# Homo sapiens MRPL48 – Large ribosomal subunit protein mL48 (entries 1 to 207 of 623)

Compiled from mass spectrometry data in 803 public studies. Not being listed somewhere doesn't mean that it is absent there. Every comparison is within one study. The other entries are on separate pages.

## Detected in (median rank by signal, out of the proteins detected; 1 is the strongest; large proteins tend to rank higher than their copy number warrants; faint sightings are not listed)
  cultured adipocytes | #950 of 6000 (1 study)
  hESC-derived organoids | #1000 of 7200 (1 study)
  IMR-90 cells | #1100 of 7500 (1 study)
  Huh7 cells (Homo sapiens with Severe acute respiratory syndrome coronavirus 2) | #1200 of 7600 (1 study)
  293T cells (Homo sapiens with Severe acute respiratory syndrome coronavirus 2) | #1200 of 7600 (1 study)
  HaCaT cells (Homo sapiens with Human alphaherpesvirus 1) | #1100 of 5800 (1 study)
  differentiated neural progenitor cells | #1100 of 5900 (1 study)
  N/TERT-1 keratinocytes | #1300 of 6900 (1 study)
  BE(2)-C cells | #1300 of 5400 (2 studies)
  Hs 578T cells | #1400 of 5800 (1 study)
  Flp-In T-REx 293 cells | #1700 of 8300 (1 study)
  induced hepatocytes | #1400 of 5900 (1 study)
  PEO1 cells | #1500 of 6300 (1 study)
  proximal tubular epithelial cells | #1500 of 6400 (1 study)
  Mast97 cells | #1800 of 8700 (1 study)
  MEL202 R625G-DEG cells | #1700 of 7900 (1 study)
  OV231 cells | #1700 of 7200 (1 study)
  MAST109 cells | #1800 of 8700 (1 study)
  KM12C cells | #1600 of 6800 (1 study)
  KCNR cells | #2000 of 8700 (1 study)
  293T cells | #1600 of 5400 (2 studies, 1100 to 2000)
  Calu-3 cells | #1800 of 7400 (2 studies, 1200 to 2400)
  1321N1 cells | #2200 of 11000 (1 study)
  colon cancer cells | #1700 of 6100 (1 study)
  HCT-15 cells | #1600 of 5400 (1 study)
  DKFZ-BT40 cells | #1700 of 5600 (1 study)
  lung microvascular endothelial cells | #1600 of 4600 (1 study)
  SNU-423 cells | #1900 of 6600 (1 study)
  RD cells | #2000 of 7700 (2 studies, 1900 to 2200)
  MCF7 and T47D cells | #2000 of 7400 (1 study)
  bone marrow plasma cells | #1600 of 4900 (2 studies, 1100 to 2200)
  NB1 cells | #2100 of 8300 (2 studies, 1600 to 2700)
  prostate cancer cells | #2200 of 8400 (2 studies, 1700 to 2600)
  U-87 MG cells | #2000 of 7400 (3 studies, 850 to 3500)
  B-ALL cells | #1000 of 1800 (1 study)
  BT-20 cells | #1900 of 6000 (2 studies, 1300 to 2500)
  K029A cells | #2000 of 6600 (1 study)
  MV4-11 cells | #2000 of 6300 (6 studies, 1600 to 3100)
  pancreatic cancer cells | #1900 of 6300 (3 studies, 1500 to 2000)
  KM12SM cells | #2000 of 6700 (1 study)
  prostate tumor orthograft (Homo sapiens with Mus musculus) | #1300 of 3000 (1 study)
  HFFF2 cells | #2000 of 6700 (1 study)
  SNU-C5 cells (Homo sapiens with Escherichia coli) | #2400 of 9100 (1 study)
  MCF10A cells | #2000 of 6800 (6 studies, 1700 to 3400)
  LNCaP AI cells | #2000 of 6700 (1 study)
  SK-N-BE(2) cells | #2000 of 6600 (2 studies, 1700 to 2300)
  pericytes | #2000 of 6500 (1 study)
  Caco-2 cells | #1900 of 5700 (4 studies, 1500 to 2500)
  PSN1 cells | #2400 of 8900 (1 study)
  mammary xenograft tumor (Homo sapiens with Mus musculus) | #2300 of 8100 (1 study)
  T-REx-293 cells | #2200 of 7100 (2 studies, 1700 to 2600)
  ABC-1 cells | #1500 of 3300 (1 study)
  SK-BR-3 cells | #1900 of 5600 (1 study)
  LS180 cells | #2700 of 11000 (1 study)
  RH36 cells | #1700 of 4300 (1 study)
  HCC1937 cells | #1700 of 4100 (1 study)
  Hep3B2.1-7 cells | #2100 of 6600 (1 study)
  LS1034 cells | #2300 of 7900 (1 study)
  patient-derived tumoroids | #2200 of 6600 (1 study)
  HFFF2 cells (Homo sapiens with Human betaherpesvirus 5) | #2200 of 6800 (1 study)
  NCI-H23 cells | #2100 of 6100 (2 studies, 1700 to 2500)
  SNU-C5 cells | #2400 of 8000 (1 study)
  T2 cells | #1800 of 4700 (1 study)
  dermal microvascular endothelial cells | #2200 of 6700 (2 studies, 2000 to 2400)
  SEM cells | #2400 of 8100 (1 study)
  TT cells | #2400 of 8100 (1 study)
  451Lu cells | #1700 of 4000 (1 study)
  OMM2.3 cells | #1600 of 3300 (1 study)
  fibroblasts (Homo sapiens with Murine respirovirus) | #2300 of 7300 (1 study)
  iPSC-derived astrocytes | #2300 of 6800 (4 studies, 1700 to 4400)
  astrocytes (Homo sapiens with Human immunodeficiency virus 1 with Severe acute respiratory syndrome coronavirus 2) | #2000 of 5600 (1 study)
  SW620 cells | #2200 of 6700 (4 studies, 1800 to 4600)
  keratinocytes | #1900 of 4600 (2 studies, 1800 to 1900)
  pericytes (Homo sapiens with Severe acute respiratory syndrome coronavirus 2) | #2200 of 6500 (1 study)
  WM239A cells | #2300 of 7200 (1 study)
  THP-1 cells (Homo sapiens with Semliki Forest virus) | #1900 of 4900 (1 study)
  pericytes (Homo sapiens with Human immunodeficiency virus 1 with Severe acute respiratory syndrome coronavirus 2) | #2200 of 6500 (1 study)
  BLM cells | #2400 of 7700 (1 study)
  SK-MEL-147 cells | #2500 of 8000 (1 study)
  MOLM-13 cells | #2500 of 7600 (2 studies, 1700 to 3200)
  HEK293A cells | #1900 of 4400 (1 study)
  fibroblasts | #2400 of 7000 (4 studies, 2300 to 2700)
  ERα-CALUX cells | #2000 of 4700 (1 study)
  astrocytes | #2100 of 5600 (1 study)
  astrocytes (Homo sapiens with Severe acute respiratory syndrome coronavirus 2) | #2100 of 5600 (1 study)
  mature monocyte-derived dendritic cells (Homo sapiens with human herpesvirus 2) | #1800 of 3800 (1 study)
  iPSC-derived dopaminergic neurons | #2700 of 8800 (1 study)
  fibroblasts (Homo sapiens with Human betaherpesvirus 5) | #2400 of 6900 (1 study)
  Ramos cells | #2200 of 5500 (4 studies, 2000 to 2700)
  22Rv1 cells | #2200 of 5600 (6 studies, 1100 to 3000)
  LS174T cells | #2000 of 4700 (2 studies, 1900 to 2100)
  amniotic fluid cells | #1500 of 2700 (1 study)
  Calu-3 cells (Homo sapiens with Severe acute respiratory syndrome coronavirus 2) | #2500 of 7400 (3 studies, 1600 to 3000)
  CD4+ T cells | #2600 of 7700 (2 studies, 1400 to 3700)
  NCI-H1975 cells | #2600 of 7900 (1 study)
  DLD-1 cells | #2400 of 6600 (5 studies, 2100 to 3400)
  EA.hy926 cells | #2600 of 7900 (2 studies, 2100 to 3100)
  SW480 cells | #2400 of 6900 (7 studies, 2000 to 4900)
  pluripotent stem cells | #2200 of 5600 (1 study)
  OVCAR-3 cells | #2700 of 8700 (2 studies, 2600 to 2900)
  MDA-MB-415 cells | #1900 of 4000 (1 study)
  diffuse intrinsic pontine glioma cells | #1500 of 2600 (1 study)
  T-ALL cells | #2500 of 7500 (1 study)
  SK-MEL-28 cells | #2500 of 7000 (2 studies, 1900 to 3000)
  KYSE-270 cells | #2700 of 8300 (1 study)
  telencephalic organoids | #2300 of 5900 (1 study)
  HepG2 cells | #2300 of 6000 (20 studies, middle half 1800 to 2500)
  cultured cancer cells | #2700 of 8300 (1 study)
  HepaRG cells | #1500 of 2400 (1 study)
  HMC3 cells | #2700 of 8100 (2 studies, 2200 to 3200)
  SCC-25 cells | #1700 of 3300 (1 study)
  skin organoid epidermis | #2500 of 7100 (1 study)
  HL-60 cells | #2300 of 5700 (3 studies, 1700 to 3600)
  Caco-2 cells (Homo sapiens with Severe acute respiratory syndrome coronavirus 2) | #2300 of 5900 (2 studies, 2000 to 2600)
  RCC4 cells | #2400 of 6300 (1 study)
  H4 neuroglioma cells | #1800 of 3500 (1 study)
  jejunal enterocytes | #2400 of 6200 (1 study)
  colorectal cancer organoids | #2400 of 6300 (2 studies, 1200 to 3600)
  HEK293 Flp-In cells | #2800 of 8400 (1 study)
  A549 cells (Homo sapiens with Influenza A virus) | #2500 of 7100 (4 studies, 2500 to 2900)
  SH-SY5Y cells | #2600 of 7500 (12 studies, middle half 2000 to 3500)
  MOLT-4 cells | #2400 of 6100 (1 study)
  HSC-6 cells | #1700 of 3200 (1 study)
  KM12L4a cells | #2300 of 5600 (1 study)
  Huh7 cells | #2600 of 7300 (10 studies, middle half 1900 to 3200)
  craniopharyngioma | #2200 of 5300 (1 study)
  T24 cells | #2300 of 5700 (3 studies, 1900 to 3700)
  microglia | #2600 of 7200 (1 study)
  A431 cells | #2700 of 7900 (3 studies, 1700 to 3500)
  QBI-293 cells | #2600 of 7000 (1 study)
  iPSC-derived cardiac cells | #2600 of 6800 (1 study)
  HT-29 cells | #2600 of 7100 (6 studies, 1800 to 4100)
  imBMEP-A cells | #1800 of 3500 (1 study)
  valve interstitial cells | #2700 of 7600 (1 study)
  Flp-In 293 cells | #2700 of 7700 (1 study)
  Huh7 cells (Homo sapiens with SARS coronavirus) | #2500 of 6500 (1 study)
  A549 cells (Homo sapiens with Severe acute respiratory syndrome coronavirus 2) | #2300 of 5500 (2 studies, 1900 to 2700)
  embryonic stem cells | #2600 of 7200 (5 studies, 1800 to 3500)
  skeletal muscle | #2100 of 4400 (2 studies, 1600 to 2600)
  lung adenocarcinoma cells | #2600 of 7100 (2 studies, 1100 to 4200)
  LNCaP cells | #2500 of 6300 (5 studies, 2000 to 4100)
  HEK293 cells | #2500 of 6600 (39 studies, middle half 2100 to 3300)
  rectal cancer | #2000 of 4000 (1 study)
  1BR3-hTERT cells | #2700 of 7400 (1 study)
  HPAC cells | #2500 of 6100 (1 study)
  HEK293T cells | #2400 of 5600 (34 studies, middle half 1800 to 2800)
  leukemic stem/progenitor cells | #2800 of 7800 (1 study)
  mobilized peripheral blood CD34+ cells | #2900 of 8300 (1 study)
  gastric cancer cell lines | #2700 of 7500 (1 study)
  KM12 cells | #2300 of 5500 (2 studies, 1800 to 2900)
  Panc 10.05 cells | #2300 of 5500 (1 study)
  hepatocyte-like cells | #1800 of 3300 (1 study)
  SK-N-BE(2)-C cells | #2200 of 4700 (1 study)
  glioma stem cells | #2700 of 7000 (3 studies, 2300 to 4200)
  neural progenitor cells | #2700 of 7300 (3 studies, 1900 to 4100)
  PNT1A cells | #2300 of 5300 (1 study)
  JHOC-5 cells | #2600 of 6900 (2 studies, 2600 to 2700)
  Ishikawa cells | #2600 of 6800 (1 study)
  iPSC-derived cardiomyocytes | #1800 of 3300 (5 studies, 1300 to 2800)
  QH cells | #1900 of 3500 (1 study)
  K562 cells | #2500 of 6200 (17 studies, middle half 2400 to 3000)
  HSMM-C3 cells | #2100 of 4100 (1 study)
  MCF-7 cells | #2600 of 6600 (17 studies, middle half 2300 to 3500)
  SU-DIPGXIII cells | #1700 of 2600 (1 study)
  nasal mucosa | #2100 of 4000 (1 study)
  A549 cells (Homo sapiens with Human adenovirus C serotype 5) | #2400 of 5600 (1 study)
  kidney tubular epithelial cells | #3100 of 9200 (1 study)
  CuFi-5 cells | #2000 of 3700 (1 study)
  retinal pigment epithelium | #2800 of 7100 (1 study)
  SW480 and SW620 cells | #2000 of 3700 (1 study)
  jejunal enteroids | #2700 of 6700 (1 study)
  MIA PaCa-2 cells | #2600 of 6100 (7 studies, 1200 to 3400)
  glioblastoma primary cells | #1900 of 3200 (1 study)
  mature monocyte-derived dendritic cells (Homo sapiens with human herpesvirus 1) | #2000 of 3800 (1 study)
  HCT116 cells | #2600 of 6000 (24 studies, middle half 2200 to 3100)
  neurons | #2500 of 5800 (1 study)
  SU.86.86 cells | #3000 of 7900 (1 study)
  CaOV3 cells | #2400 of 5000 (1 study)
  monocyte-derived mature dendritic cells (Homo sapiens with Human alphaherpesvirus 2) | #2100 of 3900 (1 study)
  T47D cells | #2300 of 4800 (7 studies, 1200 to 3400)
  H1299 cells | #2900 of 7500 (2 studies, 2300 to 3600)
  VM-Cub-1 cells | #1700 of 2400 (1 study)
  liver sinusoidal endothelial cells | #2800 of 6800 (1 study)
  Jurkat cells | #2800 of 6700 (12 studies, middle half 2400 to 4000)
  SW1990 cells | #2800 of 7000 (1 study)
  double-positive cells | #2600 of 5800 (1 study)
  iPSC-derived neurons | #2800 of 6900 (5 studies, 1900 to 3700)
  H4 cells | #2400 of 5100 (1 study)
  A549 cells | #2700 of 6500 (24 studies, middle half 2400 to 3100)
  A549-hACE2 cells (Homo sapiens with Severe acute respiratory syndrome coronavirus 2) | #2800 of 6700 (1 study)
  brain | #2500 of 5500 (2 studies, 2300 to 2800)
  occipital artery | #2200 of 4200 (1 study)
  DKFZ-BT66 cells | #2600 of 5700 (1 study)
  A549-ACE2 cells (Homo sapiens with Severe acute respiratory syndrome-related coronavirus) | #2600 of 5700 (1 study)
  SiHa cells (Homo sapiens with Human papillomavirus type 16) | #2200 of 3900 (1 study)
  hTERT RPE-1 cells | #2900 of 7100 (3 studies, 2200 to 4200)
  HaCaT cells | #2600 of 5800 (5 studies, 570 to 3100)
  HBEC3-KT cells | #2300 of 4600 (1 study)
  peripheral blood leukocytes | #2200 of 4100 (1 study)
  lung | #3200 of 8800 (3 studies, 3200 to 4700)
  OV81.2 cells | #2900 of 7200 (1 study)
  A549 cells (Homo sapiens with Simian adenovirus Y25 with Severe acute respiratory syndrome coronavirus 2) | #2800 of 6400 (1 study)
  OKF6/TERT1 cells | #2200 of 4100 (1 study)
  iPSC-derived myoblasts | #2600 of 5700 (1 study)
  A549-hACE2 cells | #2800 of 6700 (1 study)
  SaOS-2 cells | #2600 of 5400 (2 studies, 1700 to 3400)
  CD4+CCR6+ T cells | #2500 of 5000 (1 study)